XP_003641325.1, aldehyde dehydrogenase family 3 member B1, Gallus gallus

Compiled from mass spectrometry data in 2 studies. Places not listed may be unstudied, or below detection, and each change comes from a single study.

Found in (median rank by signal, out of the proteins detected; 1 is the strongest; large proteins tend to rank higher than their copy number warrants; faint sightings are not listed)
* upper beak epithelium	#13 of 1500 (1 study)
* egg tooth	#19 of 1400 (1 study)
* DF-1 cells	#1700 of 2800 (1 study)